# At5g07830 (Heparanase-like protein 1) in Arabidopsis thaliana

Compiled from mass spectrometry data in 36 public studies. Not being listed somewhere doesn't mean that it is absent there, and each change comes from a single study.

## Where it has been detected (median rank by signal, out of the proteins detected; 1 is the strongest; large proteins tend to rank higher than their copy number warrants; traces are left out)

seed: #300 of 1400 (3 studies, 210 to 500)
shoot: #1400 of 6100 (2 studies, 670 to 2100)
mature pollen: #1300 of 3700 (1 study)
dry seed: #1200 of 2800 (1 study)
leaf: #1600 of 4000 (2 studies, 1500 to 1700)
seedling: #2100 of 4900 (11 studies, middle half 1500 to 2700)
leaf epidermis (Arabidopsis thaliana with Fusarium graminearum): #1900 of 3600 (1 study)
leaf epidermis: #2100 of 3700 (1 study)
whole plant: #2600 of 4800 (4 studies, 2100 to 4800)
root: #3100 of 6600 (3 studies, 1300 to 3400)

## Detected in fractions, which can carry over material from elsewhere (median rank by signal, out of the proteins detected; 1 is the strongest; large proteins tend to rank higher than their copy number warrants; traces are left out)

leaf apoplast, apoplastic fluid (Arabidopsis thaliana with Albugo candida): #100 of 2000 (1 study)
leaf, apoplastic fluid: #150 of 1300 (1 study)
leaf apoplast, apoplastic fluid (Arabidopsis thaliana with Albugo laibachii): #190 of 2000 (1 study)
rosette, apoplast: #120 of 820 (1 study)
leaf apoplast, apoplastic fluid: #200 of 1400 (2 studies, 180 to 210)
seed, monosomes: #480 of 6300 (1 study)
seed, polysomes: #580 of 5300 (1 study)

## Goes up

hypk-3 mutant vs wild type — leaves of Arabidopsis thaliana plants — 1.6× (n=3)
amiNAA10 knockdown vs wild type — leaves of Arabidopsis thaliana — 2.3× (n=3)
pNHP1 line vs wild type — leaves of 28-day-old Arabidopsis thaliana plants — 2× (n=3)
pNHP2 line vs wild type — leaves of 28-day-old Arabidopsis thaliana plants — 1.9× (n=3)
Cvi-0 vs Col-0, imbibed seeds, monosomal fraction — seeds of Arabidopsis thaliana accession Cvi-0 vs seeds of Arabidopsis thaliana accession Col-0 — 3.1× (n=3)
Cvi-0 vs Col-0, imbibed seeds, polysomal fraction — seeds of Arabidopsis thaliana accession Cvi-0 vs seeds of Arabidopsis thaliana accession Col-0 — 2.4× (n=3)
150 mM NaCl for 2 days vs untreated, in Col-0 — seedlings of Arabidopsis thaliana Col-0 — 1.9× (n=3)
nitrogen starvation vs control with nitrogen, in atg8 nine-gene mutant — Arabidopsis thaliana plants — 1.6× (n=4)

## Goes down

48 h vs 26 h after imbibition — seeds of Arabidopsis thaliana Col-0 — 1.9× (n=3)
72 h white light vs 0 h (etiolated) — whole seedlings of Arabidopsis thaliana Col-0 grown 3 days in the dark — 1.7× (n=3)
96 h white light vs 0 h (etiolated) — whole seedlings of Arabidopsis thaliana Col-0 grown 3 days in the dark — 1.9× (n=3)
carbon starvation vs control with carbon, in atg5 knockout — Arabidopsis thaliana plants — 1.9× (n=4)
carbon starvation vs control with carbon, in atg7 knockout — Arabidopsis thaliana plants — 2× (n=4)

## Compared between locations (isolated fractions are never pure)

purified trichomes vs trichome-depleted leaf — Arabidopsis thaliana — 4.9× higher (n=4)